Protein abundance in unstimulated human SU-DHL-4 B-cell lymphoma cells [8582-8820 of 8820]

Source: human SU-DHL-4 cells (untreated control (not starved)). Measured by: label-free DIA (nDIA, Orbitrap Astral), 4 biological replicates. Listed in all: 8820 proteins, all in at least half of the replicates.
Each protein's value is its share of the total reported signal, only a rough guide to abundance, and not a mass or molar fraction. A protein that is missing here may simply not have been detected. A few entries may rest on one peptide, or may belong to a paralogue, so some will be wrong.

| rank | gene name | description | abundance (ppm) | seen in |
| --- | --- | --- | --- | --- |
| 8582 | RNF145 | RING finger protein 145 | 1 | 4/4 |
| 8583 | SYNGAP1 | Ras/Rap GTPase-activating protein SynGAP | 0.99 | 4/4 |
| 8584 | ERCC8 | DNA excision repair protein ERCC-8 | 0.99 | 4/4 |
| 8585 | KIAA0753 | Protein moonraker | 0.99 | 4/4 |
| 8586 | LMF1 | Lipase maturation factor 1 | 0.99 | 4/4 |
| 8587 | NIPAL3 | NIPA-like protein 3 | 0.98 | 4/4 |
| 8588 | METAP1D | Methionine aminopeptidase 1D, mitochondrial | 0.98 | 4/4 |
| 8589 | RAB11FIP3 | Rab11 family-interacting protein 3 | 0.98 | 4/4 |
| 8590 | FBXO31 | F-box only protein 31 | 0.97 | 4/4 |
| 8591 | GK2 | Glycerol kinase 2 | 0.97 | 4/4 |
| 8592 | FBXW4 | F-box/WD repeat-containing protein 4 | 0.97 | 4/4 |
| 8593 | REXO5 | RNA exonuclease 5 | 0.97 | 4/4 |
| 8594 | TIRAP | Toll/interleukin-1 receptor domain-containing adapter protein | 0.97 | 4/4 |
| 8595 | NRIP2 | Nuclear receptor-interacting protein 2 | 0.96 | 4/4 |
| 8596 | ZNF724 | Zinc finger protein 724 | 0.96 | 4/4 |
| 8597 | RIMKLB | Beta-citrylglutamate synthase B | 0.96 | 4/4 |
| 8598 | BFAR | Bifunctional apoptosis regulator | 0.96 | 4/4 |
| 8599 | GPR82 | Probable G-protein coupled receptor 82 | 0.95 | 4/4 |
| 8600 | TMEM129 | E3 ubiquitin-protein ligase TM129 | 0.94 | 4/4 |
| 8601 | ZNF627 | Zinc finger protein 627 | 0.94 | 4/4 |
| 8602 | ZNF45 | Zinc finger protein 45 | 0.94 | 4/4 |
| 8603 | KIZ | Centrosomal protein kizuna | 0.93 | 4/4 |
| 8604 | SRD5A3 | Polyprenal reductase | 0.93 | 2/4 |
| 8605 | MANBAL | Protein MANBAL | 0.92 | 4/4 |
| 8606 | RLIM | E3 ubiquitin-protein ligase RLIM | 0.92 | 4/4 |
| 8607 | MFSD14B | Hippocampus abundant transcript-like protein 1 | 0.92 | 4/4 |
| 8608 | ZNF680 | Zinc finger protein 680 | 0.92 | 4/4 |
| 8609 | TLE4 | Transducin-like enhancer protein 4 | 0.91 | 4/4 |
| 8610 | ATXN7L2 | Ataxin-7-like protein 2 | 0.91 | 4/4 |
| 8611 | E2F1 | Transcription factor E2F1 | 0.9 | 4/4 |
| 8612 | FAM200C | Protein FAM200C | 0.9 | 4/4 |
| 8613 | MFSD9 | Major facilitator superfamily domain-containing protein 9 | 0.9 | 3/4 |
| 8614 | HRK | Activator of apoptosis harakiri | 0.9 | 4/4 |
| 8615 | CCHCR1 | Coiled-coil alpha-helical rod protein 1 | 0.9 | 4/4 |
| 8616 | DNAJB5 | DnaJ homolog subfamily B member 5 | 0.89 | 4/4 |
| 8617 | TMEM106C | Transmembrane protein 106C | 0.88 | 3/4 |
| 8618 | JAZF1 | Juxtaposed with another zinc finger protein 1 | 0.88 | 4/4 |
| 8619 | INKA1 | PAK4-inhibitor INKA1 | 0.88 | 4/4 |
| 8620 | UBXN8 | UBX domain-containing protein 8 | 0.87 | 4/4 |
| 8621 | PBX3 | Pre-B-cell leukemia transcription factor 3 | 0.87 | 4/4 |
| 8622 | ZNF320 | Zinc finger protein 320 | 0.86 | 4/4 |
| 8623 | FANCM | Fanconi anemia group M protein | 0.86 | 4/4 |
| 8624 | TSPAN31 | Tetraspanin-31 | 0.86 | 4/4 |
| 8625 | ZNF805 | Zinc finger protein 805 | 0.86 | 3/4 |
| 8626 | PDP2 | [Pyruvate dehydrogenase [acetyl-transferring]]-phosphatase 2, mitochondrial | 0.86 | 4/4 |
| 8627 | TMEM260 | Protein O-mannosyl-transferase TMEM260 | 0.85 | 4/4 |
| 8628 | TTLL4 | Tubulin monoglutamylase TTLL4 | 0.85 | 4/4 |
| 8629 | ALPK1 | Alpha-protein kinase 1 | 0.85 | 4/4 |
| 8630 | ZNF395 | Zinc finger protein 395 | 0.85 | 4/4 |
| 8631 | UHMK1 | Serine/threonine-protein kinase Kist | 0.84 | 4/4 |
| 8632 | ZNF446 | Zinc finger protein 446 | 0.84 | 4/4 |
| 8633 | ZNF160 | Zinc finger protein 160 | 0.84 | 4/4 |
| 8634 | MARK4 | MAP/microtubule affinity-regulating kinase 4 | 0.84 | 4/4 |
| 8635 | ZBTB45 | Zinc finger and BTB domain-containing protein 45 | 0.83 | 4/4 |
| 8636 | USP53 | Ubiquitin carboxyl-terminal hydrolase 53 | 0.83 | 4/4 |
| 8637 | FBXO44 | F-box only protein 44 | 0.82 | 4/4 |
| 8638 | ZNF367 | Zinc finger protein 367 | 0.81 | 4/4 |
| 8639 | ZNF506 | Zinc finger protein 506 | 0.81 | 3/4 |
| 8640 | ZNF227 | Zinc finger protein 227 | 0.8 | 4/4 |
| 8641 | GPRASP2 | G-protein coupled receptor-associated sorting protein 2 | 0.8 | 3/4 |
| 8642 | ZNF12 | Zinc finger protein 12 | 0.8 | 4/4 |
| 8643 | VAMP1 | Vesicle-associated membrane protein 1 | 0.8 | 4/4 |
| 8644 | P2RX4 | P2X purinoceptor 4 | 0.8 | 4/4 |
| 8645 | SFI1 | Protein SFI1 homolog | 0.8 | 4/4 |
| 8646 | FBXW5 | F-box/WD repeat-containing protein 5 | 0.79 | 4/4 |
| 8647 | ZNF775 | Zinc finger protein 775 | 0.79 | 4/4 |
| 8648 | TNFSF9 | Tumor necrosis factor ligand superfamily member 9 | 0.79 | 4/4 |
| 8649 | ANKRD13B | Ankyrin repeat domain-containing protein 13B | 0.79 | 4/4 |
| 8650 | DUS4L | tRNA-dihydrouridine(20a/20b) synthase [NAD(P)+]-like | 0.79 | 4/4 |
| 8651 | FANCE | Fanconi anemia group E protein | 0.78 | 4/4 |
| 8652 | C14orf93 | Uncharacterized protein C14orf93 | 0.78 | 4/4 |
| 8653 | GAPT | Protein GAPT | 0.78 | 4/4 |
| 8654 | TBL1Y | F-box-like/WD repeat-containing protein TBL1Y | 0.78 | 4/4 |
| 8655 | SPATA13 | Spermatogenesis-associated protein 13 | 0.78 | 4/4 |
| 8656 | SAYSD1 | SAYSvFN domain-containing protein 1 | 0.77 | 4/4 |
| 8657 | CTDSP2 | Carboxy-terminal domain RNA polymerase II polypeptide A small phosphatase 2 | 0.77 | 4/4 |
| 8658 | PCNX1 | Pecanex-like protein 1 | 0.76 | 4/4 |
| 8659 | CCR6 | C-C chemokine receptor type 6 | 0.76 | 4/4 |
| 8660 | ZNF561 | Zinc finger protein 561 | 0.76 | 4/4 |
| 8661 | ZSWIM7 | Zinc finger SWIM domain-containing protein 7 | 0.76 | 3/4 |
| 8662 | ZNF236 | Zinc finger protein 236 | 0.75 | 4/4 |
| 8663 | ZFAND5 | AN1-type zinc finger protein 5 | 0.75 | 4/4 |
| 8664 | ASPN | Asporin | 0.75 | 4/4 |
| 8665 | TPGS1 | Tubulin polyglutamylase complex subunit 1 | 0.75 | 4/4 |
| 8666 | NIPA2 | Magnesium transporter NIPA2 | 0.74 | 4/4 |
| 8667 | LBHD1 | LBH domain-containing protein 1 | 0.73 | 4/4 |
| 8668 | TULP4 | Tubby-related protein 4 | 0.72 | 4/4 |
| 8669 | ARAP2 | Arf-GAP with Rho-GAP domain, ANK repeat and PH domain-containing protein 2 | 0.72 | 3/4 |
| 8670 | SIVA1 | Apoptosis regulatory protein Siva | 0.72 | 4/4 |
| 8671 | TLNRD1 | Talin rod domain-containing protein 1 | 0.72 | 4/4 |
| 8672 | ZNF260 | Zinc finger protein 260 | 0.71 | 4/4 |
| 8673 | FUOM | Fucose mutarotase | 0.7 | 4/4 |
| 8674 | SPIN4 | Spindlin-4 | 0.7 | 4/4 |
| 8675 | COA8 | Cytochrome c oxidase assembly factor 8 | 0.7 | 4/4 |
| 8676 | ZXDB | Zinc finger X-linked protein ZXDB | 0.7 | 4/4 |
| 8677 | ATF4 | Cyclic AMP-dependent transcription factor ATF-4 | 0.69 | 4/4 |
| 8678 | ZFTA | Zinc finger translocation-associated protein | 0.69 | 3/4 |
| 8679 | KIAA1958 | Uncharacterized protein KIAA1958 | 0.69 | 4/4 |
| 8680 | ORAI3 | Protein orai-3 | 0.69 | 4/4 |
| 8681 | FAM222B | Protein FAM222B | 0.69 | 3/4 |
| 8682 | GTF2H2C | General transcription factor IIH subunit 2-like protein | 0.69 | 4/4 |
| 8683 | GJC1 | Gap junction gamma-1 protein | 0.68 | 4/4 |
| 8684 | ZNF525 | Zinc finger protein 525 | 0.68 | 4/4 |
| 8685 | PALB2 | Partner and localizer of BRCA2 | 0.68 | 4/4 |
| 8686 | IFT122 | Intraflagellar transport protein 122 homolog | 0.68 | 3/4 |
| 8687 | ATG16L2 | Protein Atg16l2 | 0.68 | 4/4 |
| 8688 | EEIG2 | EEIG family member 2 | 0.66 | 4/4 |
| 8689 | ZNHIT1 | Zinc finger HIT domain-containing protein 1 | 0.66 | 4/4 |
| 8690 | PLEKHO1 | Pleckstrin homology domain-containing family O member 1 | 0.66 | 4/4 |
| 8691 | FRMPD3 | FERM and PDZ domain-containing protein 3 | 0.66 | 4/4 |
| 8692 | THAP3 | THAP domain-containing protein 3 | 0.66 | 3/4 |
| 8693 | SIGIRR | Single Ig IL-1-related receptor | 0.66 | 4/4 |
| 8694 | ARMCX5 | Armadillo repeat-containing X-linked protein 5 | 0.66 | 3/4 |
| 8695 | NEIL3 | Endonuclease 8-like 3 | 0.65 | 4/4 |
| 8696 | AXIN1 | Axin-1 | 0.65 | 3/4 |
| 8697 | ZNF808 | Zinc finger protein 808 | 0.65 | 4/4 |
| 8698 | TMEM254 | Transmembrane protein 254 | 0.65 | 2/4 |
| 8699 | USP35 | Ubiquitin carboxyl-terminal hydrolase 35 | 0.65 | 4/4 |
| 8700 | TAF11L11 | TATA-box-binding protein-associated factor 11-like protein 11 | 0.65 | 4/4 |
| 8701 | CFLAR | CASP8 and FADD-like apoptosis regulator | 0.65 | 4/4 |
| 8702 | MOSPD1 | Motile sperm domain-containing protein 1 | 0.65 | 3/4 |
| 8703 | MIIP | Migration and invasion-inhibitory protein | 0.65 | 4/4 |
| 8704 | PPP1R15B | Protein phosphatase 1 regulatory subunit 15B | 0.65 | 4/4 |
| 8705 | ZNF440 | Zinc finger protein 440 | 0.63 | 2/4 |
| 8706 | KLHL20 | Kelch-like protein 20 | 0.63 | 3/4 |
| 8707 | RNF4 | E3 ubiquitin-protein ligase RNF4 | 0.63 | 4/4 |
| 8708 | ARHGEF3 | Rho guanine nucleotide exchange factor 3 | 0.63 | 3/4 |
| 8709 | ZNF701 | Zinc finger protein 701 | 0.62 | 4/4 |
| 8710 | ZSCAN30 | Zinc finger and SCAN domain-containing protein 30 | 0.62 | 4/4 |
| 8711 | COL4A1 | Collagen alpha-1(IV) chain | 0.61 | 2/4 |
| 8712 | TRIM62 | E3 ubiquitin-protein ligase TRIM62 | 0.6 | 4/4 |
| 8713 | PM20D1 | N-fatty-acyl-amino acid synthase/hydrolase PM20D1 | 0.6 | 4/4 |
| 8714 | ZNF35 | Zinc finger protein 35 | 0.6 | 4/4 |
| 8715 | ZNF710 | Zinc finger protein 710 | 0.59 | 4/4 |
| 8716 | PRPS1L1 | Ribose-phosphate pyrophosphokinase 3 | 0.59 | 3/4 |
| 8717 | BICDL1 | BICD family-like cargo adapter 1 | 0.58 | 4/4 |
| 8718 | FAM193B | Protein FAM193B | 0.58 | 4/4 |
| 8719 | CEFIP | Cardiac-enriched FHL2-interacting protein | 0.57 | 4/4 |
| 8720 | SLC39A9 | Zinc transporter ZIP9 | 0.56 | 4/4 |
| 8721 | LZTS2 | Leucine zipper putative tumor suppressor 2 | 0.56 | 3/4 |
| 8722 | THAP1 | THAP domain-containing protein 1 | 0.56 | 4/4 |
| 8723 | TTBK2 | Tau-tubulin kinase 2 | 0.56 | 4/4 |
| 8724 | ZBTB37 | Zinc finger and BTB domain-containing protein 37 | 0.55 | 4/4 |
| 8725 | PACSIN1 | Protein kinase C and casein kinase substrate in neurons protein 1 | 0.55 | 2/4 |
| 8726 | FAHD2B | Oxaloacetate tautomerase FAHD2B, mitochondrial | 0.55 | 4/4 |
| 8727 | ZNF354A | Zinc finger protein 354A | 0.55 | 4/4 |
| 8728 | STOML1 | Stomatin-like protein 1 | 0.55 | 4/4 |
| 8729 | CR2 | Complement receptor type 2 | 0.54 | 2/4 |
| 8730 | ZNF212 | Zinc finger protein 212 | 0.54 | 4/4 |
| 8731 | ZNF732 | Zinc finger protein 732 | 0.54 | 4/4 |
| 8732 | COA5 | Cytochrome c oxidase assembly factor 5 | 0.54 | 4/4 |
| 8733 | USP12 | Ubiquitin carboxyl-terminal hydrolase 12 | 0.53 | 4/4 |
| 8734 | TTC31 | Tetratricopeptide repeat protein 31 | 0.53 | 4/4 |
| 8735 | ANKRD13C | Ankyrin repeat domain-containing protein 13C | 0.53 | 4/4 |
| 8736 | NDST1 | Bifunctional heparan sulfate N-deacetylase/N-sulfotransferase 1 | 0.53 | 4/4 |
| 8737 | PPP1R14C | Protein phosphatase 1 regulatory subunit 14C | 0.53 | 3/4 |
| 8738 | SPSB3 | SPRY domain-containing SOCS box protein 3 | 0.53 | 4/4 |
| 8739 | RNF111 | E3 ubiquitin-protein ligase Arkadia | 0.52 | 4/4 |
| 8740 | TTLL5 | Tubulin polyglutamylase TTLL5 | 0.51 | 4/4 |
| 8741 | ZNF555 | Zinc finger protein 555 | 0.51 | 4/4 |
| 8742 | CYP39A1 | 24-hydroxycholesterol 7-alpha-hydroxylase | 0.51 | 4/4 |
| 8743 | PIGM | GPI alpha-1,4-mannosyltransferase I, catalytic subunit | 0.5 | 3/4 |
| 8744 | OPLAH | 5-oxoprolinase | 0.5 | 3/4 |
| 8745 | ABCG1 | ATP-binding cassette sub-family G member 1 | 0.5 | 4/4 |
| 8746 | ZNF709 | Zinc finger protein 709 | 0.5 | 4/4 |
| 8747 | MAG | Myelin-associated glycoprotein | 0.49 | 4/4 |
| 8748 | SIX1 | Homeobox protein SIX1 | 0.48 | 4/4 |
| 8749 | ZNF43 | Zinc finger protein 43 | 0.48 | 4/4 |
| 8750 | ATG4D | Cysteine protease ATG4D | 0.48 | 4/4 |
| 8751 | IDS | Iduronate 2-sulfatase | 0.48 | 4/4 |
| 8752 | FUT11 | GDP-fucose protein O-fucosyltransferase 4 | 0.47 | 4/4 |
| 8753 | ZNF814 | Zinc finger protein 814 | 0.47 | 4/4 |
| 8754 | CYB5D2 | Neuferricin | 0.47 | 4/4 |
| 8755 | KIF24 | Kinesin-like protein KIF24 | 0.46 | 4/4 |
| 8756 | HRNR | Hornerin | 0.46 | 4/4 |
| 8757 | TMEM237 | Transmembrane protein 237 | 0.45 | 3/4 |
| 8758 | ADSS1 | Adenylosuccinate synthetase isozyme 1 | 0.45 | 4/4 |
| 8759 | FMO4 | Dimethylaniline monooxygenase [N-oxide-forming] 4 | 0.44 | 4/4 |
| 8760 | FHIP2B | FHF complex subunit HOOK-interacting protein 2B | 0.44 | 4/4 |
| 8761 | SHQ1 | Protein SHQ1 homolog | 0.44 | 4/4 |
| 8762 | TCTN3 | Tectonic-3 | 0.44 | 4/4 |
| 8763 | AMN1 | Protein AMN1 homolog | 0.43 | 3/4 |
| 8764 | C1orf159 | Uncharacterized protein C1orf159 | 0.43 | 4/4 |
| 8765 | ZNF737 | Zinc finger protein 737 | 0.41 | 4/4 |
| 8766 | SKAP2 | Src kinase-associated phosphoprotein 2 | 0.38 | 2/4 |
| 8767 | FBXL8 | F-box/LRR-repeat protein 8 | 0.38 | 4/4 |
| 8768 | MYPOP | Myb-related transcription factor, partner of profilin | 0.37 | 4/4 |
| 8769 | LRRC75A | Leucine-rich repeat-containing protein 75A | 0.37 | 3/4 |
| 8770 | RFNG | Beta-1,3-N-acetylglucosaminyltransferase radical fringe | 0.35 | 4/4 |
| 8771 | HLA-G | HLA class I histocompatibility antigen, alpha chain G | 0.35 | 3/4 |
| 8772 | ZNF76 | Zinc finger protein 76 | 0.35 | 3/4 |
| 8773 | TOB2 | Protein Tob2 | 0.35 | 4/4 |
| 8774 | IGFALS | Insulin-like growth factor-binding protein complex acid labile subunit | 0.34 | 2/4 |
| 8775 | ZNF302 | Zinc finger protein 302 | 0.34 | 4/4 |
| 8776 | ZNF552 | Zinc finger protein 552 | 0.33 | 4/4 |
| 8777 | S100A12 | Protein S100-A12 | 0.32 | 2/4 |
| 8778 | SH2D2A | SH2 domain-containing protein 2A | 0.32 | 4/4 |
| 8779 | ZSCAN5A | Zinc finger and SCAN domain-containing protein 5A | 0.31 | 3/4 |
| 8780 | HOXA1 | Homeobox protein Hox-A1 | 0.31 | 3/4 |
| 8781 | ZBTB3 | Zinc finger and BTB domain-containing protein 3 | 0.3 | 4/4 |
| 8782 | ZNF572 | Zinc finger protein 572 | 0.29 | 3/4 |
| 8783 | DCAF4 | DDB1- and CUL4-associated factor 4 | 0.29 | 4/4 |
| 8784 | USP54 | Ubiquitin carboxyl-terminal hydrolase 54 | 0.29 | 3/4 |
| 8785 | ZNF276 | Zinc finger protein 276 | 0.28 | 3/4 |
| 8786 | TPK1 | Thiamine pyrophosphokinase 1 | 0.28 | 3/4 |
| 8787 | TBKBP1 | TANK-binding kinase 1-binding protein 1 | 0.28 | 3/4 |
| 8788 | OSER1 | Oxidative stress-responsive serine-rich protein 1 | 0.27 | 3/4 |
| 8789 | SLC25A51 | Mitochondrial nicotinamide adenine dinucleotide transporter SLC25A51 | 0.26 | 4/4 |
| 8790 | ZNF484 | Zinc finger protein 484 | 0.26 | 4/4 |
| 8791 | C19orf44 | Uncharacterized protein C19orf44 | 0.26 | 4/4 |
| 8792 | ZNF343 | Zinc finger protein 343 | 0.25 | 3/4 |
| 8793 | TCFL5 | Transcription factor-like 5 protein | 0.24 | 3/4 |
| 8794 | GLI1 | Zinc finger protein GLI1 | 0.24 | 4/4 |
| 8795 | ZNF202 | Zinc finger protein 202 | 0.23 | 4/4 |
| 8796 | SNRNP25 | U11/U12 small nuclear ribonucleoprotein 25 kDa protein | 0.23 | 4/4 |
| 8797 | STK40 | Serine/threonine-protein kinase 40 | 0.23 | 4/4 |
| 8798 | KIAA1328 | Protein hinderin | 0.22 | 4/4 |
| 8799 | ULK4 | Serine/threonine-protein kinase ULK4 | 0.2 | 3/4 |
| 8800 | FAM221A | Protein FAM221A | 0.2 | 4/4 |
| 8801 | DDX12P | Putative ATP-dependent DNA helicase DDX12 | 0.2 | 2/4 |
| 8802 | ZNF268 | Zinc finger protein 268 | 0.2 | 4/4 |
| 8803 | KIAA1586 | E3 SUMO-protein ligase KIAA1586 | 0.18 | 2/4 |
| 8804 | ZNF689 | Zinc finger protein 689 | 0.18 | 4/4 |
| 8805 | SLC48A1 | Heme transporter HRG1 | 0.18 | 2/4 |
| 8806 | LRRIQ1 | Leucine-rich repeat- and IQ domain-containing protein 1 | 0.16 | 3/4 |
| 8807 | ANKRA2 | Ankyrin repeat family A protein 2 | 0.14 | 2/4 |
| 8808 | ZNF44 | Zinc finger protein 44 | 0.14 | 3/4 |
| 8809 | PKIA | cAMP-dependent protein kinase inhibitor alpha | 0.13 | 4/4 |
| 8810 | NANOS1 | Nanos homolog 1 | 0.13 | 4/4 |
| 8811 | TEDC2 | Tubulin epsilon and delta complex protein 2 | 0.13 | 2/4 |
| 8812 | REPS2 | RalBP1-associated Eps domain-containing protein 2 | 0.12 | 3/4 |
| 8813 | BIN2 | Bridging integrator 2 | 0.12 | 4/4 |
| 8814 | HARBI1 | Putative nuclease HARBI1 | 0.11 | 2/4 |
| 8815 | BAZ2B | Bromodomain adjacent to zinc finger domain protein 2B | 0.11 | 2/4 |
| 8816 | TAS2R31 | Taste receptor type 2 member 31 | 0.077 | 2/4 |
| 8817 | ZNF628 | Zinc finger protein 628 | 0.066 | 3/4 |
| 8818 | ZNF816 | Zinc finger protein 816 | 0.058 | 3/4 |
| 8819 | CD83 | CD83 antigen | 0.031 | 2/4 |
| 8820 | DGCR6 | Protein DGCR6 | 0.024 | 3/4 |